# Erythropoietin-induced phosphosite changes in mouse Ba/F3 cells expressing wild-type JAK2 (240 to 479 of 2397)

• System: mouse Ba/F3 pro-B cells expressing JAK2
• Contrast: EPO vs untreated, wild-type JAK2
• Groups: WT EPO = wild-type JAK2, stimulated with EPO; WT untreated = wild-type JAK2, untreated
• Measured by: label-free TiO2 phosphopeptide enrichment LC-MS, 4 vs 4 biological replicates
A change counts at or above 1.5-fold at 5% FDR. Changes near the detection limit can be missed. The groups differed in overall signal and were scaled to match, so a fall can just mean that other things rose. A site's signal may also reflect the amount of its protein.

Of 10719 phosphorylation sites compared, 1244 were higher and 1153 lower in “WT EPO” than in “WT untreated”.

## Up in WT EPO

| gene | site | protein id | protein | fold | replicates agreeing |
| --- | --- | --- | --- | --- | --- |
| Acin1 | S825 | Q9JIX8 | Apoptotic chromatin condensation inducer in the nucleus | 6.5x | 4/4 |
| Acin1 | S491 | Q9JIX8 | Apoptotic chromatin condensation inducer in the nucleus | 6.5x | 4/4 |
| Dap | S51 | Q91XC8 | Death-associated protein 1 | 6.5x | 4/4 |
| Zc3hc1 | S353 | Q80YV2 | Zinc finger C3HC-type protein 1 | 6.3x | 4/4 |
| Pcm1 | S380 | Q9R0L6 | Pericentriolar material 1 protein | 6.3x | 4/4 |
| Prkd2 | T199 | Q8BZ03 | Serine/threonine-protein kinase D2 | 6.3x | 3/3 |
| Vps72 | S102 | Q62481 | Vacuolar protein sorting-associated protein 72 homolog | 6.3x | 4/4 |
| Myo9b | T1317 | Q9QY06 | Unconventional myosin-IXb | 6.3x | 4/4 |
| Med1 | S770 | Q925J9 | Mediator of RNA polymerase II transcription subunit 1 | 6.3x | 4/4 |
| Gab2 | S142 | Q9Z1S8 | GRB2-associated-binding protein 2 | 6.2x | 4/4 |
| Tjp2 | S267 | Q9Z0U1 | Tight junction protein 2 | 6.1x | 4/4 |
| Eif4ebp1 | T69 | Q60876 | Eukaryotic translation initiation factor 4E-binding protein 1 | 6.1x | 4/4 |
| Rtn4 | S105 | Q99P72 | Reticulon-4 | 6x | 2/2 |
| Rps6 | S236 | P62754 | Small ribosomal subunit protein eS6 | 5.9x | 4/4 |
| Rps6 | S240 | P62754 | Small ribosomal subunit protein eS6 | 5.9x | 4/4 |
| Mki67 | S1841 | E9PVX6 | Proliferation marker protein Ki-67 | 5.9x | 4/4 |
| Tmem40 | S131 | Q4FJU9 | Transmembrane protein 40 | 5.8x | 4/4 |
| Fcho1 | S554 | Q8K285 | F-BAR domain only protein 1 | 5.8x | 4/4 |
| Skap2 | S8 | Q3UND0 | Src kinase-associated phosphoprotein 2 | 5.8x | 4/4 |
| Tcof1 | S1126 | O08784 | Treacle protein | 5.8x | 4/4 |
| Arpp19 | S104 | P56212 | cAMP-regulated phosphoprotein 19 | 5.7x | 3/3 |
| Canx | S56 | P35564 | Calnexin | 5.7x | 4/4 |
| Pdlim5 | S359 | Q8CI51 | PDZ and LIM domain protein 5 | 5.6x | 3/3 |
| Gsk3b | S9 | Q9WV60 | Glycogen synthase kinase-3 beta | 5.5x | 4/4 |
| Zmym4 | S1182 | A2A791 | Zinc finger MYM-type protein 4 | 5.5x | 4/4 |
| Ddx3x | S594 | Q62167 | ATP-dependent RNA helicase DDX3X | 5.5x | 4/4 |
| Akt1s1 | T247 | Q9D1F4 | Proline-rich AKT1 substrate 1 | 5.4x | 4/4 |
| Abcc1 | S926 | O35379 | Multidrug resistance-associated protein 1 | 5.4x | 3/3 |
| Mapk1 | T183 and/or Y185 | P63085 | Mitogen-activated protein kinase 1 | 5.4x | 4/4 |
| Cast | T309 | P51125 | Calpastatin | 5.4x | 3/3 |
| Rps6ka3 | S375 | P18654 | Ribosomal protein S6 kinase alpha-3 | 5.4x | 4/4 |
| Srpra | S296 | Q9DBG7 | Signal recognition particle receptor subunit alpha | 5.4x | 3/3 |
| Klf10 | S248 | O89091 | Krueppel-like factor 10 | 5.3x | 4/4 |
| Tmpo | S411 | Q61033 | Lamina-associated polypeptide 2, isoforms alpha/zeta | 5.3x | 4/4 |
| Cd69 | S26 | P37217 | Early activation antigen CD69 | 5.3x | 4/4 |
| Pds5b | S1257 | Q4VA53 | Sister chromatid cohesion protein PDS5 homolog B | 5.3x | 4/4 |
| Cux1 | S1204 | H3BLS0 | Homeobox protein cut-like 1 | 5.3x | 2/2 |
| Kifc1 | S78 | Q9QWT9 | Kinesin-like protein KIFC1 | 5.3x | 4/4 |
| Adam17 | S788 | Q9Z0F8 | Disintegrin and metalloproteinase domain-containing protein 17 | 5.2x | 2/2 |
| Ddx19b | S86 | Q8R3C7 | ATP-dependent RNA helicase DDX19A | 5.2x | 4/4 |
| Tmpo | T298 | Q61029 | Lamina-associated polypeptide 2, isoforms beta/delta/epsilon/gamma | 5.2x | 4/4 |
| Kif4 | S802 | P33174 | Chromosome-associated kinesin KIF4 | 5.2x | 4/4 |
| Znf652 | S196 | Q5DU09 | Zinc finger protein 652 | 5.2x | 3/3 |
| Rps2 | S281 | P25444 | Small ribosomal subunit protein uS5 | 5.1x | 4/4 |
| Add1 | S724 | Q9QYC0 | Alpha-adducin | 5.1x | 4/4 |
| Dbnl | S277 | Q62418 | Drebrin-like protein | 5.1x | 4/4 |
| Sos1 | S1120 | Q62245 | Son of sevenless homolog 1 | 5.1x | 4/4 |
| Zc3h18 | S600 | Q0P678 | Zinc finger CCCH domain-containing protein 18 | 5x | 4/4 |
| Kif4 | T800 | P33174 | Chromosome-associated kinesin KIF4 | 5x | 4/4 |
| Rab3gap1 | S536 | Q80UJ7 | Rab3 GTPase-activating protein catalytic subunit | 5x | 4/4 |
| Lcp1 | S5 | Q61233 | Plastin-2 | 5x | 4/4 |
| Mon2 | S204 | Q80TL7 | Protein MON2 homolog | 4.9x | 4/4 |
| Lrrc47 | S293 | Q505F5 | Leucine-rich repeat-containing protein 47 | 4.9x | 4/4 |
| Itpkb | S42 and/or S48 | B2RXC2 | Kinase | 4.9x | 4/4 |
| Tbkbp1 | S393 | A2A9T0 | TANK-binding kinase 1-binding protein 1 | 4.9x | 4/4 |
| Rbm14 | S256 | Q8C2Q3 | RNA-binding protein 14 | 4.9x | 4/4 |
| Thoc5 | S312 | Q8BKT7 | THO complex subunit 5 homolog | 4.8x | 4/4 |
| Zc3h18 | S605 | Q0P678 | Zinc finger CCCH domain-containing protein 18 | 4.8x | 4/4 |
| Mcm6 | S699 | P97311 | DNA replication licensing factor MCM6 | 4.8x | 4/4 |
| Mrtfa | S41 | Q8K4J6 | Myocardin-related transcription factor A | 4.8x | 4/4 |

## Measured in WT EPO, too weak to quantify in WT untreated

| gene | residue | accession | protein name | replicates detected |
| --- | --- | --- | --- | --- |
| Arid4a | S545 | F8VPQ2 | AT-rich interactive domain-containing protein 4A | 4/4 |
| Adat1 | S207 | Q9JHI2 | tRNA-specific adenosine deaminase 1 | 4/4 |
| Atad5 | S1194 | Q4QY64 | ATPase family AAA domain-containing protein 5 | 4/4 |
| Zfc3h1 | S658 | B2RT41 | Zinc finger, C3H1-type containing | 4/4 |
| Snip1 | S145 | Q8BIZ6 | Smad nuclear-interacting protein 1 | 4/4 |
| Mrpl30 | S96 | Q9D7N6 | Large ribosomal subunit protein uL30m | 4/4 |
| Nfkb2 | S858 | Q9WTK5 | Nuclear factor NF-kappa-B p100 subunit | 4/4 |
| Ranbp2 | T2342 | Q9ERU9 | E3 SUMO-protein ligase RanBP2 | 4/4 |
| Phf2 | S1057 | Q9WTU0 | Lysine-specific demethylase PHF2 | 4/4 |
| Slc43a3 | S259 | A2AVZ9 | Equilibrative nucleobase transporter 1 | 4/4 |
| Cux1 | S1322 | H3BLS0 | Homeobox protein cut-like 1 | 4/4 |
| Tonsl | T765 | Q6NZL6 | Tonsoku-like protein | 4/4 |
| Rpl18 | T158 | P35980 | Large ribosomal subunit protein eL18 | 4/4 |
| Srrm2 | S178 | Q8BTI8 | Serine/arginine repetitive matrix protein 2 | 4/4 |
| Ctdspl2 | S28 | Q8BG15 | CTD small phosphatase-like protein 2 | 4/4 |
| Vim | S51 | P20152 | Vimentin | 4/4 |
| Pagr1a | S53 | Q99L02 | PAXIP1-associated glutamate-rich protein 1A | 4/4 |
| Dnmt1 | S240 | P13864 | DNA (cytosine-5)-methyltransferase 1 | 4/4 |
| Tceanc2 | S14 | Q8R2M0 | Transcription elongation factor A N-terminal and central domain-containing protein 2 | 4/4 |
| Mllt1 | S284 | Q9ERL0 | Btk-PH-domain binding protein | 4/4 |
| Map1a | S898 | Q9QYR6 | Microtubule-associated protein 1A | 4/4 |
| Znf609 | S1315 | Q8BZ47 | Zinc finger protein 609 | 4/4 |
| Arfgef1 | S234 | G3X9K3 | Brefeldin A-inhibited guanine nucleotide-exchange protein 1 | 4/4 |
| Gnl3 | S109 | Q8CI11 | Guanine nucleotide-binding protein-like 3 | 4/4 |
| Nolc1 | T212 | E9Q5C9 | Nucleolar and coiled-body phosphoprotein 1 | 4/4 |
| U2surp | S930 | Q6NV83 | U2 snRNP-associated SURP motif-containing protein | 4/4 |
| Pcgf6 | S118 | Q99NA9 | Polycomb group RING finger protein 6 | 4/4 |
| Plcl2 | S124 | Q8K394 | Inactive phospholipase C-like protein 2 | 4/4 |
| Thrap3 | S740 | Q569Z6 | Thyroid hormone receptor-associated protein 3 | 4/4 |
| Srrm2 | T919 | Q8BTI8 | Serine/arginine repetitive matrix protein 2 | 4/4 |
| Prim2 | T470 | P33610 | DNA primase large subunit | 4/4 |
| Cic | T758 | Q924A2 | Protein capicua homolog | 4/4 |
| Mphosph9 | S749 | A6H5Y1 | M-phase phosphoprotein 9 | 4/4 |
| Bod1l | S1470 | E9Q6J5 | Biorientation of chromosomes in cell division protein 1-like 1 | 4/4 |
| Dgkz | S706 | Q80UP3 | Diacylglycerol kinase | 4/4 |
| Slc9a1 | S792 | Q61165 | Sodium/hydrogen exchanger 1 | 4/4 |
| Mllt6 | S276 | B1AR09 | Myeloid/lymphoid or mixed-lineage leukemia; translocated to, 6 | 4/4 |
| Arfgef1 | S243 | G3X9K3 | Brefeldin A-inhibited guanine nucleotide-exchange protein 1 | 4/4 |
| Epb4.1 | S579 | A2A842 | Protein 4.1 | 4/4 |
| Ptpn11 | Y542 | P35235 | Tyrosine-protein phosphatase non-receptor type 11 | 4/4 |
| Fam193b | S813 | Q3U2K0 | Protein FAM193B | 4/4 |
| Tlk1 | S190 | Q8C0V0 | Serine/threonine-protein kinase tousled-like 1 | 4/4 |
| Tlk1 | S188 | Q8C0V0 | Serine/threonine-protein kinase tousled-like 1 | 4/4 |
| Dot1l | S567 | F7CVL0 | Histone-lysine N-methyltransferase, H3 lysine-79 specific | 4/4 |
| Thrap3 | S802 | Q569Z6 | Thyroid hormone receptor-associated protein 3 | 4/4 |
| Akap11 | S448 | E9Q777 | A kinase anchor protein 11 | 4/4 |
| Nhsl3 | S667 and/or S671 | A2A7S8 | NHS-like protein 3 | 4/4 |
| Plcl2 | T122 | Q8K394 | Inactive phospholipase C-like protein 2 | 4/4 |
| Agps | S52 | Q8C0I1 | Alkyldihydroxyacetonephosphate synthase, peroxisomal | 4/4 |
| Thrap3 | S744 | Q569Z6 | Thyroid hormone receptor-associated protein 3 | 4/4 |
| Baz2b | S611 and/or S613 | A2AUY4 | Bromodomain adjacent to zinc finger domain protein 2B | 4/4 |
| Toe1 | S352 | Q9D2E2 | Target of EGR1 protein 1 | 4/4 |
| Atp13a3 | S813 | Q5XF89 | Polyamine-transporting ATPase 13A3 | 4/4 |
| Vps26b | S334 | Q8C0E2 | Vacuolar protein sorting-associated protein 26B | 4/4 |
| Atxn2l | S633 | Q7TQH0 | Ataxin-2-like protein | 4/4 |
| Nek7 | S195 | Q9ES74 | Serine/threonine-protein kinase Nek7 | 4/4 |
| Caap1 | S73 | Q8VDY9 | Caspase activity and apoptosis inhibitor 1 | 4/4 |
| Zdhhc5 | S395 | Q8VDZ4 | Palmitoyltransferase ZDHHC5 | 4/4 |
| Zdhhc5 | S406 | Q8VDZ4 | Palmitoyltransferase ZDHHC5 | 4/4 |
| Med1 | S795 | Q925J9 | Mediator of RNA polymerase II transcription subunit 1 | 4/4 |

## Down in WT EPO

| gene name | residue | accession | name | fold | replicates agreeing |
| --- | --- | --- | --- | --- | --- |
| Palm | T141 | Q9Z0P4 | Paralemmin-1 | 5.2x | 4/4 |
| Rab11fip1 | S344 | Q9D620 | Rab11 family-interacting protein 1 | 5.2x | 4/4 |
| Trim28 | S501 | Q62318 | Transcription intermediary factor 1-beta | 5.1x | 3/3 |
| Usp6nl | S413 | Q80XC3 | USP6 N-terminal-like protein | 5.1x | 3/3 |
| Agfg1 | T177 | Q8K2K6 | Arf-GAP domain and FG repeat-containing protein 1 | 5x | 4/4 |
| Ikzf1 | S63 | Q03267 | DNA-binding protein Ikaros | 5x | 4/4 |
| Pcm1 | S1432 | Q9R0L6 | Pericentriolar material 1 protein | 5x | 4/4 |
| Asf1a | S183 | Q9CQE6 | Histone chaperone ASF1A | 5x | 2/2 |
| Mki67 | S1772 | E9PVX6 | Proliferation marker protein Ki-67 | 4.9x | 4/4 |
| Tdp1 | S118 | Q8BJ37 | Tyrosyl-DNA phosphodiesterase 1 | 4.9x | 2/2 |
| Zmynd8 | S645 | Q3UH28 | Zinc finger, MYND-type containing 8 | 4.8x | 4/4 |
| Zc3h13 | S1273 | E9Q784 | Zinc finger CCCH domain-containing protein 13 | 4.8x | 4/4 |
| Ppig | T356 | A2AR02 | Peptidyl-prolyl cis-trans isomerase G | 4.8x | 4/4 |
| Ppp2r5e | S33 | Q61151 | Serine/threonine-protein phosphatase 2A 56 kDa regulatory subunit epsilon isoform | 4.8x | 4/4 |
| Ncor1 | S1292 | Q60974 | Nuclear receptor corepressor 1 | 4.7x | 4/4 |
| Nfkb1 | S452 | P25799 | Nuclear factor NF-kappa-B p105 subunit | 4.7x | 4/4 |
| Vgll4 | S259 | Q80V24 | Transcription cofactor vestigial-like protein 4 | 4.7x | 2/2 |
| Sfswap | S865 | Q3USH5 | Splicing factor, suppressor of white-apricot homolog | 4.6x | 4/4 |
| Limk2 | S293 | O54785 | LIM domain kinase 2 | 4.6x | 4/4 |
| Nedd4l | S516 | Q8CFI0 | E3 ubiquitin-protein ligase NEDD4-like | 4.6x | 4/4 |
| Nemf | S737 | Q8CCP0 | Ribosome quality control complex subunit NEMF | 4.6x | 3/3 |
| Ndrg1 | S352 | Q62433 | Protein NDRG1 | 4.6x | 2/2 |
| Rbbp6 | S749 and/or S751 | P97868 | E3 ubiquitin-protein ligase RBBP6 | 4.6x | 3/3 |
| Palm | T145 | Q9Z0P4 | Paralemmin-1 | 4.5x | 4/4 |
| Srsf10 | S160 | Q9R0U0 | Serine/arginine-rich splicing factor 10 | 4.4x | 4/4 |
| Rbmx2 | S227 | Q8R0F5 | RNA-binding motif protein, X-linked 2 | 4.4x | 4/4 |
| Cdk13 | S341 and/or S343 | Q69ZA1 | Cyclin-dependent kinase 13 | 4.4x | 2/2 |
| Sptbn1 | S2315 | Q62261 | Spectrin beta chain, non-erythrocytic 1 | 4.3x | 4/4 |
| Bcas3 | S488 | Q8CCN5 | BCAS3 microtubule associated cell migration factor | 4.3x | 4/4 |
| Zfpm1 | T666 | O35615 | Zinc finger protein ZFPM1 | 4.3x | 4/4 |
| Pcf11 | S369 | G3X9Z4 | Pre-mRNA cleavage complex 2 protein Pcf11 | 4.3x | 4/4 |
| Dtnb | S524 | O70585 | Dystrobrevin beta | 4.2x | 3/3 |
| Tnpo1 | S32 | Q8BFY9 | Transportin-1 | 4.2x | 4/4 |
| Champ1 | S108 | Q8K327 | Chromosome alignment-maintaining phosphoprotein 1 | 4.2x | 4/4 |
| Ranbp2 | S2641 | Q9ERU9 | E3 SUMO-protein ligase RanBP2 | 4.2x | 3/3 |
| Srrm2 | S1647 | Q8BTI8 | Serine/arginine repetitive matrix protein 2 | 4.1x | 4/4 |
| Lrrfip1 | S605 | Q3UZ39 | Leucine-rich repeat flightless-interacting protein 1 | 4.1x | 2/2 |
| Sap30 | S131 | O88574 | Histone deacetylase complex subunit SAP30 | 4x | 4/4 |
| Nusap1 | S290 | Q9ERH4 | Nucleolar and spindle-associated protein 1 | 4x | 3/3 |
| Map1a | S2230 | Q9QYR6 | Microtubule-associated protein 1A | 4x | 4/4 |
| Prdm2 | S743 | A2A7B5 | PR domain zinc finger protein 2 | 4x | 4/4 |
| Fnbp4 | S443 | Q6ZQ03 | Formin-binding protein 4 | 4x | 4/4 |
| Rcsd1 | S246 | Q3UZA1 | CapZ-interacting protein | 4x | 4/4 |
| Erc1 | S21 | Q99MI1 | ELKS/Rab6-interacting/CAST family member 1 | 4x | 4/4 |
| Arhgef2 | S174 | Q60875 | Rho guanine nucleotide exchange factor 2 | 4x | 4/4 |
| Spen | S766 | Q62504 | Msx2-interacting protein | 3.9x | 3/3 |
| Rfc1 | S189 | P35601 | Replication factor C subunit 1 | 3.9x | 3/3 |
| Sap30 | S138 | O88574 | Histone deacetylase complex subunit SAP30 | 3.9x | 4/4 |
| Gramd1a | S269 | Q8VEF1 | Protein Aster-A | 3.9x | 4/4 |
| Sipa1l3 | S94 | G3X9J0 | Signal-induced proliferation-associated 1-like protein 3 | 3.9x | 4/4 |
| Incenp | S94 | Q9WU62 | Inner centromere protein | 3.8x | 4/4 |
| Incenp | S91 | Q9WU62 | Inner centromere protein | 3.8x | 4/4 |
| Cic | S1343 | Q924A2 | Protein capicua homolog | 3.8x | 3/3 |
| Cbarp | S290 and/or S295 | Q66L44 | Voltage-dependent calcium channel beta subunit-associated regulatory protein | 3.8x | 2/2 |
| Matr3 | Y597 | Q8K310 | Matrin-3 | 3.8x | 3/3 |
| Dpf2 | T248 | Q61103 | Zinc finger protein ubi-d4 | 3.8x | 4/4 |
| Supt6h | T1532 and/or S1535 | Q62383 | Transcription elongation factor SPT6 | 3.8x | 4/4 |
| Clasp2 | S547 | Q8BRT1 | CLIP-associating protein 2 | 3.8x | 4/4 |
| Epn1 | S419 | Q80VP1 | Epsin-1 | 3.8x | 4/4 |
| Zcchc8 | T482 | Q9CYA6 | Zinc finger CCHC domain-containing protein 8 | 3.8x | 2/2 |

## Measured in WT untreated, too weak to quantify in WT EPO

| gene name | residue | protein id | description | replicates detected |
| --- | --- | --- | --- | --- |
| Rsf1 | S1225 and/or S1227 and/or S1230 | E9Q4Y2 |  | 4/4 |
| Leo1 | S213 | Q5XJE5 | RNA polymerase-associated protein LEO1 | 4/4 |
| Arhgef40 | S1478 | Q3UPH7 | Rho guanine nucleotide exchange factor 40 | 4/4 |
| Ncor1 | S2329 | Q60974 | Nuclear receptor corepressor 1 | 4/4 |
| Camsap1 | S550 | A2AHC3 | Calmodulin-regulated spectrin-associated protein 1 | 4/4 |
| Larp4 | S638 | Q8BWW4 | La-related protein 4 | 4/4 |
| Cbfa2t2 | S400 | O70374 | Protein CBFA2T2 | 4/4 |
| Myo9b | S1961 | Q9QY06 | Unconventional myosin-IXb | 4/4 |
| Vps26b | T325 | Q8C0E2 | Vacuolar protein sorting-associated protein 26B | 4/4 |
| Polr2a | T1903 | P08775 | DNA-directed RNA polymerase II subunit RPB1 | 4/4 |
| Traf3ip1 | S295 | Q149C2 | TRAF3-interacting protein 1 | 4/4 |
| Srsf4 | S403 | Q8VE97 | Serine/arginine-rich splicing factor 4 | 4/4 |
| Acin1 | S661 | Q9JIX8 | Apoptotic chromatin condensation inducer in the nucleus | 4/4 |
| Pola2 | S152 | P33611 | DNA polymerase alpha subunit B | 4/4 |
| Sorbs1 | T51 | Q62417 | Sorbin and SH3 domain-containing protein 1 | 4/4 |
| Ranbp2 | S1830 and/or S1831 | Q9ERU9 | E3 SUMO-protein ligase RanBP2 | 4/4 |
| Nudc | T108 | O35685 | Nuclear migration protein nudC | 4/4 |
| Aggf1 | S18 | Q7TN31 | Angiogenic factor with G patch and FHA domains 1 | 4/4 |
| Rictor | S1176 | Q6QI06 | Rapamycin-insensitive companion of mTOR | 4/4 |
| Nmnat1 | S137 | Q9EPA7 | Nicotinamide/nicotinic acid mononucleotide adenylyltransferase 1 | 4/4 |
| Tbc1d31 | S838 | Q6NXY1 | TBC1 domain family member 31 | 4/4 |
| Morc3 | S801 | F7BJB9 | MORC family CW-type zinc finger protein 3 | 4/4 |
| Tmx1 | S260 | Q8VBT0 | Thioredoxin-related transmembrane protein 1 | 4/4 |
| Zmym3 | S958 and/or S961 | Q9JLM4 | Zinc finger MYM-type protein 3 | 4/4 |
| Nsfl1c | S140 | Q9CZ44 | NSFL1 cofactor p47 | 4/4 |
| Ncbp3 | T408 | Q8BZR9 | Nuclear cap-binding protein subunit 3 | 4/4 |
| Pnisr | S601 | A2AJT4 | Arginine/serine-rich protein PNISR | 4/4 |
| IntS13 | S623 | Q8QZV7 | Integrator complex subunit 13 | 4/4 |
| Zeb1 | S865 | Q64318 | Zinc finger E-box-binding homeobox 1 | 4/4 |
| Ammecr1 | S16 | Q9JHT5 | Nuclear protein AMMECR1 | 4/4 |
| Arhgap45 | S584 | Q3TBD2 | Rho GTPase-activating protein 45 | 4/4 |
| Scaf11 | T1456 | E9PZM7 | SR-related CTD-associated factor 11 | 4/4 |
| Mia3 | S1917 | Q8BI84 | Transport and Golgi organization protein 1 homolog | 4/4 |
| Mtmr4 | S629 | Q91XS1 | Phosphatidylinositol-3,5-bisphosphate 3-phosphatase MTMR4 | 4/4 |
| Ndufv3 | S101 | Q8BK30 | NADH dehydrogenase [ubiquinone] flavoprotein 3, mitochondrial | 4/4 |
| Clspn | S424 | Q80YR7 | Claspin | 4/4 |
| Ppp6r1 | S817 | Q7TSI3 | Serine/threonine-protein phosphatase 6 regulatory subunit 1 | 4/4 |
| Caprin1 | S12 | Q60865 | Caprin-1 | 4/4 |
| Anks1a | S644 | P59672 | Ankyrin repeat and SAM domain-containing protein 1A | 4/4 |
| Znf592 | S1089 | Q8BHZ4 | Zinc finger protein 592 | 4/4 |
| Tgs1 | T596 | Q923W1 | Trimethylguanosine synthase | 4/4 |
| Ankrd54 | S12 | Q91WK7 | Ankyrin repeat domain-containing protein 54 | 4/4 |
| Jpt1 | S70 | P97825 | Jupiter microtubule associated homolog 1 | 4/4 |
| Bcl2l13 | S289 | P59017 | Bcl-2-like protein 13 | 4/4 |
| Bcl2l13 | S285 | P59017 | Bcl-2-like protein 13 | 4/4 |
| Arnt | S77 | P53762 | Aryl hydrocarbon receptor nuclear translocator | 4/4 |
| Sh2b3 | S13 and/or S17 | O09039 | SH2B adapter protein 3 | 4/4 |
| Pole3 | S115 | Q9JKP7 | DNA polymerase epsilon subunit 3 | 4/4 |
| Mgrn1 | S431 | Q9D074 | E3 ubiquitin-protein ligase MGRN1 | 4/4 |
| Zc3h3 | S380 | Q8CHP0 | Zinc finger CCCH domain-containing protein 3 | 4/4 |
| Wdr13 | S79 and/or S81 | Q91V09 | WD repeat-containing protein 13 | 4/4 |
| Sh2d3c | S465 | Q9QZS8 | SH2 domain-containing protein 3C | 4/4 |
| Atn1 | S112 | O35126 | Atrophin-1 | 4/4 |
| Madd | S817 | Q80U28 | MAP kinase-activating death domain protein | 4/4 |
| Atad5 | S1209 | Q4QY64 | ATPase family AAA domain-containing protein 5 | 4/4 |
| Erbin | S854 | Q80TH2 | Erbin | 4/4 |
| Tmub2 | S113 | Q3V209 | Transmembrane and ubiquitin-like domain-containing protein 2 | 4/4 |
| Tmpo | S294 | Q61033 | Lamina-associated polypeptide 2, isoforms alpha/zeta | 4/4 |
| Atn1 | S630 | O35126 | Atrophin-1 | 4/4 |
| Add2 | S598 | Q9QYB8 | Beta-adducin | 4/4 |